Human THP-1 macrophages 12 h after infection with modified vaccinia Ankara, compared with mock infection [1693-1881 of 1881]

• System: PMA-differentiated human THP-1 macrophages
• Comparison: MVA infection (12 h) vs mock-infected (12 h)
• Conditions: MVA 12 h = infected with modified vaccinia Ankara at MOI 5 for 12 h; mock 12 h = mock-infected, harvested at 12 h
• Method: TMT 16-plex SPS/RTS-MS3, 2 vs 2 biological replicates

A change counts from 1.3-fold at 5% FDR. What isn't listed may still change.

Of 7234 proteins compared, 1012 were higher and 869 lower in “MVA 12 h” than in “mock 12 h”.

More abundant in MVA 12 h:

| Gene | Protein id | Description | Fold change | Consistent replicates |
| --- | --- | --- | --- | --- |
| ISOC1 | Q96CN7 | Isochorismatase domain-containing protein 1 | 1.3x | 2/2 |
| GNA13 | Q14344 | Guanine nucleotide-binding protein subunit alpha-13 | 1.3x | 2/2 |
| DIP2B | Q9P265 | Disco-interacting protein 2 homolog B | 1.3x | 2/2 |
| TIMM8A | O60220 | Mitochondrial import inner membrane translocase subunit Tim8 A | 1.3x | 2/2 |
| PEX14 | O75381 | Peroxisomal membrane protein PEX14 | 1.3x | 2/2 |
| DHRS4L1 | P0CG22 | Putative dehydrogenase/reductase SDR family member 4-like 1 | 1.3x | 2/2 |
| PIPOX | Q9P0Z9 | Peroxisomal sarcosine oxidase | 1.3x | 2/2 |
| CS | O75390 | Citrate synthase, mitochondrial | 1.3x | 2/2 |
| ASH1L | Q9NR48 | Histone-lysine N-methyltransferase ASH1L | 1.3x | 2/2 |
| JMY | Q8N9B5 | Junction-mediating and -regulatory protein | 1.3x | 2/2 |
| ATP11A | P98196 | Phospholipid-transporting ATPase IH | 1.3x | 2/2 |
| GTPBP10 | A4D1E9 | GTP-binding protein 10 | 1.3x | 2/2 |
| SFXN3 | Q9BWM7 | Sideroflexin-3 | 1.3x | 2/2 |
| VRK1 | Q99986 | Serine/threonine-protein kinase VRK1 | 1.3x | 2/2 |
| CENPL | Q8N0S6 | Centromere protein L | 1.3x | 2/2 |
| RAP2B | P61225 | Ras-related protein Rap-2b | 1.3x | 2/2 |
| PELP1 | Q8IZL8 | Proline-, glutamic acid- and leucine-rich protein 1 | 1.3x | 2/2 |
| HMGCLL1 | Q8TB92 | 3-hydroxy-3-methylglutaryl-CoA lyase, cytoplasmic | 1.3x | 2/2 |
| GIMAP1 | Q8WWP7 | GTPase IMAP family member 1 | 1.3x | 2/2 |
| METTL15 | A6NJ78 | 12S rRNA N(4)-cytidine methyltransferase METTL15 | 1.3x | 2/2 |
| ERAP1 | Q9NZ08 | Endoplasmic reticulum aminopeptidase 1 | 1.3x | 2/2 |
| POGZ | Q7Z3K3 | Pogo transposable element with ZNF domain | 1.3x | 2/2 |
| MRPS14 | O60783 | Small ribosomal subunit protein uS14m | 1.3x | 2/2 |
| TEFM | Q96QE5 | Transcription elongation factor, mitochondrial | 1.3x | 2/2 |
| SELENOO | Q9BVL4 | Protein adenylyltransferase SelO, mitochondrial | 1.3x | 2/2 |
| LMAN1 | P49257 | Protein ERGIC-53 | 1.3x | 2/2 |
| NDUFS6 | O75380 | NADH dehydrogenase [ubiquinone] iron-sulfur protein 6, mitochondrial | 1.3x | 2/2 |
| YES1 | P07947 | Tyrosine-protein kinase Yes | 1.3x | 2/2 |
| TIMM10 | P62072 | Mitochondrial import inner membrane translocase subunit Tim10 | 1.3x | 2/2 |
| PRKDC | P78527 | DNA-dependent protein kinase catalytic subunit | 1.3x | 2/2 |
| CSNK1G1 | Q9HCP0 | Casein kinase I isoform gamma-1 | 1.3x | 2/2 |
| SACM1L | Q9NTJ5 | Phosphatidylinositol-3-phosphatase SAC1 | 1.3x | 2/2 |
| S100A10 | P60903 | Protein S100-A10 | 1.3x | 2/2 |
| MRPS18B | Q9Y676 | Small ribosomal subunit protein mS40 | 1.3x | 2/2 |
| CEPT1 | Q9Y6K0 | Choline/ethanolaminephosphotransferase 1 | 1.3x | 2/2 |
| ACADVL | P49748 | Very long-chain specific acyl-CoA dehydrogenase, mitochondrial | 1.3x | 2/2 |
| TMX3 | Q96JJ7 | Protein disulfide-isomerase TMX3 | 1.3x | 2/2 |
| HSD17B12 | Q53GQ0 | Very-long-chain 3-oxoacyl-CoA reductase | 1.3x | 2/2 |
| ACP6 | Q9NPH0 | Lysophosphatidic acid phosphatase type 6 | 1.3x | 2/2 |
| NRF1 | Q16656 | Nuclear respiratory factor 1 | 1.3x | 2/2 |
| EMC7 | Q9NPA0 | Endoplasmic reticulum membrane protein complex subunit 7 | 1.3x | 2/2 |
| NAA16 | Q6N069 | N-alpha-acetyltransferase 16, NatA auxiliary subunit | 1.3x | 2/2 |
| WDR75 | Q8IWA0 | WD repeat-containing protein 75 | 1.3x | 2/2 |
| BRD7 | Q9NPI1 | Bromodomain-containing protein 7 | 1.3x | 2/2 |
| C4orf33 | Q8N1A6 | UPF0462 protein C4orf33 | 1.3x | 2/2 |
| HSPA2 | P54652 | Heat shock-related 70 kDa protein 2 | 1.3x | 2/2 |
| DNAJC11 | Q9NVH1 | DnaJ homolog subfamily C member 11 | 1.3x | 2/2 |
| RAB2B | Q8WUD1 | Ras-related protein Rab-2B | 1.3x | 2/2 |
| SCCPDH | Q8NBX0 | Saccharopine dehydrogenase-like oxidoreductase | 1.3x | 2/2 |
| CD46 | P15529 | Membrane cofactor protein | 1.3x | 2/2 |
| PLOD3 | O60568 | Multifunctional procollagen lysine hydroxylase and glycosyltransferase LH3 | 1.3x | 2/2 |
| NF1 | P21359 | Neurofibromin | 1.3x | 2/2 |
| EZH2 | Q15910 | Histone-lysine N-methyltransferase EZH2 | 1.3x | 2/2 |
| MAP3K5 | Q99683 | Mitogen-activated protein kinase kinase kinase 5 | 1.3x | 2/2 |
| MRPS11 | P82912 | Small ribosomal subunit protein uS11m | 1.3x | 2/2 |
| MYO1B | O43795 | Unconventional myosin-Ib | 1.3x | 2/2 |
| PI4KA | P42356 | Phosphatidylinositol 4-kinase alpha | 1.3x | 2/2 |
| TRAM1 | Q15629 | Translocating chain-associated membrane protein 1 | 1.3x | 2/2 |
| IDH3A | P50213 | Isocitrate dehydrogenase [NAD] subunit alpha, mitochondrial | 1.3x | 2/2 |
| ALG2 | Q9H553 | Alpha-1,3/1,6-mannosyltransferase ALG2 | 1.3x | 2/2 |
| CPNE5 | Q9HCH3 | Copine-5 | 1.3x | 2/2 |
| LYRM4 | Q9HD34 | LYR motif-containing protein 4 | 1.3x | 2/2 |
| ELMOD2 | Q8IZ81 | ELMO domain-containing protein 2 | 1.3x | 2/2 |
| RARS2 | Q5T160 | Probable arginine--tRNA ligase, mitochondrial | 1.3x | 2/2 |
| KPTN | Q9Y664 | KICSTOR complex protein kaptin | 1.3x | 2/2 |
| ATP1B3 | P54709 | Sodium/potassium-transporting ATPase subunit beta-3 | 1.3x | 2/2 |
| DBT | P11182 | Lipoamide acyltransferase component of branched-chain alpha-keto acid dehydrogenase complex, mitochondrial | 1.3x | 2/2 |
| IFRD1 | O00458 | Interferon-related developmental regulator 1 | 1.3x | 2/2 |
| NDUFB6 | O95139 | NADH dehydrogenase [ubiquinone] 1 beta subcomplex subunit 6 | 1.3x | 2/2 |
| TXNDC11 | Q6PKC3 | Thioredoxin domain-containing protein 11 | 1.3x | 2/2 |
| NDUFB10 | O96000 | NADH dehydrogenase [ubiquinone] 1 beta subcomplex subunit 10 | 1.3x | 2/2 |
| GNPAT | O15228 | Dihydroxyacetone phosphate acyltransferase | 1.3x | 2/2 |
| MIPEP | Q99797 | Mitochondrial intermediate peptidase | 1.3x | 2/2 |
| NSMCE4A | Q9NXX6 | Non-structural maintenance of chromosomes element 4 homolog A | 1.3x | 2/2 |
| MCM6 | Q14566 | DNA replication licensing factor MCM6 | 1.3x | 2/2 |
| RIOX1 | Q9H6W3 | Ribosomal oxygenase 1 | 1.3x | 2/2 |
| MTARC1 | Q5VT66 | Mitochondrial amidoxime-reducing component 1 | 1.3x | 2/2 |
| HSDL2 | Q6YN16 | Hydroxysteroid dehydrogenase-like protein 2 | 1.3x | 2/2 |
| NUP85 | Q9BW27 | Nuclear pore complex protein Nup85 | 1.3x | 2/2 |
| ETFB | P38117 | Electron transfer flavoprotein subunit beta | 1.3x | 2/2 |
| NKTR | P30414 | NK-tumor recognition protein | 1.3x | 2/2 |
| PLEKHF2 | Q9H8W4 | Pleckstrin homology domain-containing family F member 2 | 1.3x | 2/2 |
| EDEM3 | Q9BZQ6 | ER degradation-enhancing alpha-mannosidase-like protein 3 | 1.3x | 2/2 |
| NAAA | Q02083 | N-acylethanolamine-hydrolyzing acid amidase | 1.3x | 2/2 |
| VWA8 | A3KMH1 | von Willebrand factor A domain-containing protein 8 | 1.3x | 2/2 |
| NCAPG | Q9BPX3 | Condensin complex subunit 3 | 1.3x | 2/2 |
| LRRC8B | Q6P9F7 | Volume-regulated anion channel subunit LRRC8B | 1.3x | 2/2 |
| MRPL40 | Q9NQ50 | Large ribosomal subunit protein mL40 | 1.3x | 2/2 |
| YIPF4 | Q9BSR8 | Protein YIPF4 | 1.3x | 2/2 |
| ATP1B1 | P05026 | Sodium/potassium-transporting ATPase subunit beta-1 | 1.3x | 2/2 |
| U2SURP | O15042 | U2 snRNP-associated SURP motif-containing protein | 1.3x | 2/2 |
| LAMP2 | P13473 | Lysosome-associated membrane glycoprotein 2 | 1.3x | 2/2 |
| RCC1L | Q96I51 | RCC1-like G exchanging factor-like protein | 1.3x | 2/2 |
| PARS2 | Q7L3T8 | Probable proline--tRNA ligase, mitochondrial | 1.3x | 2/2 |
| NUP37 | Q8NFH4 | Nucleoporin Nup37 | 1.3x | 2/2 |
| ATP5MG | O75964 | ATP synthase F(0) complex subunit g, mitochondrial | 1.3x | 2/2 |
| TRMT61B | Q9BVS5 | tRNA (adenine(58)-N(1))-methyltransferase, mitochondrial | 1.3x | 2/2 |
| FAM136A | Q96C01 | Protein FAM136A | 1.3x | 2/2 |
| DLAT | P10515 | Dihydrolipoyllysine-residue acetyltransferase component of pyruvate dehydrogenase complex, mitochondrial | 1.3x | 2/2 |
| TRMU | O75648 | Mitochondrial tRNA-specific 2-thiouridylase 1 | 1.3x | 2/2 |
| MMAA | Q8IVH4 | Methylmalonic aciduria type A protein, mitochondrial | 1.3x | 2/2 |
| AK2 | P54819 | Adenylate kinase 2, mitochondrial | 1.3x | 2/2 |
| HS2ST1 | Q7LGA3 | Heparan sulfate 2-O-sulfotransferase 1 | 1.3x | 2/2 |
| MRPL17 | Q9NRX2 | Large ribosomal subunit protein bL17m | 1.3x | 2/2 |
| MRPL28 | Q13084 | Large ribosomal subunit protein bL28m | 1.3x | 2/2 |
| HSPA9 | P38646 | Stress-70 protein, mitochondrial | 1.3x | 2/2 |
| POGLUT1 | Q8NBL1 | Protein O-glucosyltransferase 1 | 1.3x | 2/2 |
| TXNDC5 | Q8NBS9 | Thioredoxin domain-containing protein 5 | 1.3x | 2/2 |
| ATP5F1D | P30049 | ATP synthase F(1) complex subunit delta, mitochondrial | 1.3x | 2/2 |
| NDUFS5 | O43920 | NADH dehydrogenase [ubiquinone] iron-sulfur protein 5 | 1.3x | 2/2 |
| FUNDC2 | Q9BWH2 | FUN14 domain-containing protein 2 | 1.3x | 2/2 |
| MNDA | P41218 | Myeloid cell nuclear differentiation antigen | 1.3x | 2/2 |
| TEX10 | Q9NXF1 | Testis-expressed protein 10 | 1.3x | 2/2 |
| GFM2 | Q969S9 | Ribosome-releasing factor 2, mitochondrial | 1.3x | 2/2 |
| ATM | Q13315 | Serine-protein kinase ATM | 1.3x | 2/2 |
| PHYH | O14832 | Phytanoyl-CoA dioxygenase, peroxisomal | 1.3x | 2/2 |
| APOOL | Q6UXV4 | MICOS complex subunit MIC27 | 1.3x | 2/2 |
| MRPL32 | Q9BYC8 | Large ribosomal subunit protein bL32m | 1.3x | 2/2 |
| GAR1 | Q9NY12 | H/ACA ribonucleoprotein complex subunit 1 | 1.3x | 2/2 |
| CENPI | Q92674 | Centromere protein I | 1.3x | 2/2 |
| TFB1M | Q8WVM0 | Dimethyladenosine transferase 1, mitochondrial | 1.3x | 2/2 |
| MRPL3 | P09001 | Large ribosomal subunit protein uL3m | 1.3x | 2/2 |
| NBAS | A2RRP1 | NBAS subunit of NRZ tethering complex | 1.3x | 2/2 |
| PDP1 | Q9P0J1 | [Pyruvate dehydrogenase [acetyl-transferring]]-phosphatase 1, mitochondrial | 1.3x | 2/2 |
| MRPS9 | P82933 | Small ribosomal subunit protein uS9m | 1.3x | 2/2 |
| HSPA5 | P11021 | Endoplasmic reticulum chaperone BiP | 1.3x | 2/2 |
| WDR77 | Q9BQA1 | Methylosome protein WDR77 | 1.3x | 2/2 |
| RASGRP2 | Q7LDG7 | RAS guanyl-releasing protein 2 | 1.3x | 2/2 |
| NPTN | Q9Y639 | Neuroplastin | 1.3x | 2/2 |
| MTFMT | Q96DP5 | Methionyl-tRNA formyltransferase, mitochondrial | 1.3x | 2/2 |
| FBXO45 | P0C2W1 | F-box/SPRY domain-containing protein 1 | 1.3x | 2/2 |
| NUP133 | Q8WUM0 | Nuclear pore complex protein Nup133 | 1.3x | 2/2 |
| MYO1F | O00160 | Unconventional myosin-If | 1.3x | 2/2 |
| DAGLB | Q8NCG7 | Diacylglycerol lipase-beta | 1.3x | 2/2 |
| TACO1 | Q9BSH4 | Translational activator of cytochrome c oxidase 1 | 1.3x | 2/2 |
| PSMB5 | P28074 | Proteasome subunit beta type-5 | 1.3x | 2/2 |
| ACOT13 | Q9NPJ3 | Acyl-coenzyme A thioesterase 13 | 1.3x | 2/2 |
| COX6A1 | P12074 | Cytochrome c oxidase subunit 6A1, mitochondrial | 1.3x | 2/2 |
| SMARCA1 | P28370 | SWI/SNF-related matrix-associated actin-dependent regulator of chromatin subfamily A member 1 | 1.3x | 2/2 |
| MSH6 | P52701 | DNA mismatch repair protein Msh6 | 1.3x | 2/2 |
| PTCD2 | Q8WV60 | Pentatricopeptide repeat-containing protein 2, mitochondrial | 1.3x | 2/2 |
| OGDH | Q02218 | 2-oxoglutarate dehydrogenase complex component E1 | 1.3x | 2/2 |
| GATM | P50440 | Glycine amidinotransferase, mitochondrial | 1.3x | 2/2 |
| IDH3G | P51553 | Isocitrate dehydrogenase [NAD] subunit gamma, mitochondrial | 1.3x | 2/2 |
| THNSL1 | Q8IYQ7 | Threonine synthase-like 1 | 1.3x | 2/2 |
| ESYT1 | Q9BSJ8 | Extended synaptotagmin-1 | 1.3x | 2/2 |
| PDS5B | Q9NTI5 | Sister chromatid cohesion protein PDS5 homolog B | 1.3x | 2/2 |
| SLC38A2 | Q96QD8 | Sodium-coupled neutral amino acid symporter 2 | 1.3x | 2/2 |
| TTC19 | Q6DKK2 | Tetratricopeptide repeat protein 19, mitochondrial | 1.3x | 2/2 |
| POC5 | Q8NA72 | Centrosomal protein POC5 | 1.3x | 2/2 |
| MSH3 | P20585 | DNA mismatch repair protein Msh3 | 1.3x | 2/2 |
| MRPL51 | Q4U2R6 | Large ribosomal subunit protein mL51 | 1.3x | 2/2 |
| JAK2 | O60674 | Tyrosine-protein kinase JAK2 | 1.3x | 2/2 |
| RFC2 | P35250 | Replication factor C subunit 2 | 1.3x | 2/2 |
| MCU | Q8NE86 | Calcium uniporter protein, mitochondrial | 1.3x | 2/2 |
| MRPL24 | Q96A35 | Large ribosomal subunit protein uL24m | 1.3x | 2/2 |
| TRAPPC13 | A5PLN9 | Trafficking protein particle complex subunit 13 | 1.3x | 2/2 |
| CHMP6 | Q96FZ7 | Charged multivesicular body protein 6 | 1.3x | 2/2 |
| MPC2 | O95563 | Mitochondrial pyruvate carrier 2 | 1.3x | 2/2 |
| ARL15 | Q9NXU5 | ADP-ribosylation factor-like protein 15 | 1.3x | 2/2 |
| ANKRD28 | O15084 | Serine/threonine-protein phosphatase 6 regulatory ankyrin repeat subunit A | 1.3x | 2/2 |
| ANKIB1 | Q9P2G1 | Ankyrin repeat and IBR domain-containing protein 1 | 1.3x | 2/2 |
| ANXA1 | P04083 | Annexin A1 | 1.3x | 2/2 |
| ESYT2 | A0FGR8 | Extended synaptotagmin-2 | 1.3x | 2/2 |
| ZBTB8OS | Q8IWT0 | Protein archease | 1.3x | 2/2 |

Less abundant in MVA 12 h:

| Gene | Protein id | Protein name | Fold change | Consistent replicates |
| --- | --- | --- | --- | --- |
| BAP1 | Q92560 | Ubiquitin carboxyl-terminal hydrolase BAP1 | 1.3x | 2/2 |
| GSTO1 | P78417 | Glutathione S-transferase omega-1 | 1.3x | 2/2 |
| FAM193A | P78312 | Protein FAM193A | 1.3x | 2/2 |
| SRFBP1 | Q8NEF9 | Serum response factor-binding protein 1 | 1.3x | 2/2 |
| CASP9 | P55211 | Caspase-9 | 1.3x | 2/2 |
| POLR3C | Q9BUI4 | DNA-directed RNA polymerase III subunit RPC3 | 1.3x | 2/2 |
| FCF1 | Q9Y324 | rRNA-processing protein FCF1 homolog | 1.3x | 2/2 |
| GOSR1 | O95249 | Golgi SNAP receptor complex member 1 | 1.3x | 2/2 |
| XIAP | P98170 | E3 ubiquitin-protein ligase XIAP | 1.3x | 2/2 |
| CLIC4 | Q9Y696 | Chloride intracellular channel protein 4 | 1.3x | 2/2 |
| CASKIN2 | Q8WXE0 | Caskin-2 | 1.3x | 2/2 |
| CNST | Q6PJW8 | Consortin | 1.3x | 2/2 |
| S100A6 | P06703 | Protein S100-A6 | 1.3x | 2/2 |
| B3GNT2 | Q9NY97 | N-acetyllactosaminide beta-1,3-N-acetylglucosaminyltransferase 2 | 1.3x | 2/2 |
| CSK | P41240 | Tyrosine-protein kinase CSK | 1.3x | 2/2 |
| AK1 | P00568 | Adenylate kinase isoenzyme 1 | 1.3x | 2/2 |
| NUDT16L1 | Q9BRJ7 | Tudor-interacting repair regulator protein | 1.3x | 2/2 |
| TMTC1 | Q8IUR5 | Protein O-mannosyl-transferase TMTC1 | 1.3x | 2/2 |
| TANK | Q92844 | TRAF family member-associated NF-kappa-B activator | 1.3x | 2/2 |
| C2orf49 | Q9BVC5 | Ashwin | 1.3x | 2/2 |
| BICD1 | Q96G01 | Protein bicaudal D homolog 1 | 1.3x | 2/2 |
| CPEB4 | Q17RY0 | Cytoplasmic polyadenylation element-binding protein 4 | 1.3x | 2/2 |
| SNX12 | Q9UMY4 | Sorting nexin-12 | 1.3x | 2/2 |
| PPP2R5C | Q13362 | Serine/threonine-protein phosphatase 2A 56 kDa regulatory subunit gamma isoform | 1.3x | 2/2 |